# Sus scrofa PGRMC1 Membrane-associated progesterone receptor component 1

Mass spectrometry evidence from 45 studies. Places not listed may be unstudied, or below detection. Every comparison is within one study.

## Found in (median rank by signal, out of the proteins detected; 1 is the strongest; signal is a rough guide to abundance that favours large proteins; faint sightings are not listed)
• pancreas: rank 190 of 6500 (2 studies, 170 to 210)
• endometrium: rank 180 of 5100 (1 study)
• lung: rank 210 of 4600 (1 study)
• liver: rank 120 of 1500 (1 study)
• liver: rank 220 of 3700 (2 studies, 130 to 320)
• caudate nucleus: rank 270 of 5100 (1 study)
• pancreatic ductal organoids: rank 350 of 8300 (1 study)
• Sertoli cells: rank 32 of 59 (1 study)
• anterior pituitary cells: rank 370 of 6400 (1 study)
• lung: rank 390 of 4200 (2 studies, 360 to 420)
• retina: rank 160 of 630 (2 studies, 110 to 220)
• left atrium: rank 510 of 5200 (1 study)
• IPEC-J2 cells (Sus scrofa with Salmonella enterica): rank 350 of 2100 (1 study)
• longissimus dorsi muscle: rank 580 of 5100 (1 study)
• IPEC-J2 cells: rank 380 of 2000 (1 study)
• lung lower lobe: rank 480 of 3200 (1 study)
• right atrium: rank 620 of 5200 (1 study)
• granulosa cells: rank 550 of 3700 (2 studies, 160 to 930)
• adenohypophysis: rank 480 of 2600 (1 study)
• lung upper lobe: rank 520 of 2900 (1 study)
• glomerulus: rank 360 of 1400 (1 study)
• right ventricle: rank 690 of 5000 (1 study)
• heart: rank 430 of 1700 (3 studies, 400 to 680)
• left ventricle: rank 740 of 5000 (1 study)
• heart left ventricle: rank 530 of 2400 (2 studies, 500 to 560)
• cerebral cortex: rank 750 of 4600 (1 study)
• pituitary gland: rank 990 of 6400 (1 study)
• bladder urothelium: rank 280 of 490 (1 study)
• breast: rank 620 of 2200 (1 study)
• kidney: rank 840 of 3300 (1 study)
• vocal fold: rank 600 of 1600 (1 study)
• airway leukocytes: rank 740 of 2400 (1 study)
• jejunum: rank 910 of 3500 (1 study)
• skeletal muscle: rank 460 of 780 (1 study)
• heart: rank 660 of 1400 (1 study)
• muscle satellite cells: rank 930 of 2700 (1 study)
• WSL cells: rank 1000 of 3300 (2 studies, 790 to 1300)
• fermented sausage (Sus scrofa with Lactococcus lactis): rank 830 of 1900 (1 study)
• duodenum: rank 1100 of 3500 (1 study)
• small intestine submucosa: rank 800 of 1300 (1 study)
• cecum: rank 1400 of 3500 (1 study)
• peripheral blood mononuclear cells: rank 1300 of 2800 (1 study)
• skeletal muscle (thigh): rank 1100 of 1700 (1 study)
• skeletal muscle (upper arm): rank 1100 of 1600 (1 study)
• distal colon: rank 1700 of 3200 (1 study)
• skeletal muscle: rank 2100 of 3000 (1 study)

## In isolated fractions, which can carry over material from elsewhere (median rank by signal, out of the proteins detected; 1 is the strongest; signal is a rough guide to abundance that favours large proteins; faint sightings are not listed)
• liver, microsomes: rank 5 of 1000 (2 studies, 4 to 6)
• gastric parietal cells, stimulation-associated vesicles: rank 470 of 2400 (1 study)
• liver, microsomes: rank 390 of 1600 (1 study)
• gastric parietal cells, tubulovesicles: rank 560 of 2400 (1 study)

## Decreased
• liver microsomes of Göttingen minipigs; postnatal day 28 vs adult: 1.7-fold (n=4)
• liver microsomes of Göttingen minipigs; postnatal day 7 vs adult: 1.8-fold (n=4)
• liver microsomes of Göttingen minipigs; postnatal day 3 vs adult: 2.2-fold (n=4)
• liver microsomes of Göttingen minipigs; postnatal day 1 vs adult: 2.9-fold (n=4)
• liver microsomes of Göttingen minipigs; gestational day 108 vs adult: 2.2-fold (n=4)
• longissimus dorsi muscle of large-body Lijiang pigs; 6 months vs 0 months old, large-body Lijiang pigs: 2.1-fold (n=3)
• longissimus dorsi muscle of small-body Lijiang pigs; 6 months vs 0 months old, small-body Lijiang pigs: 2.3-fold (n=3)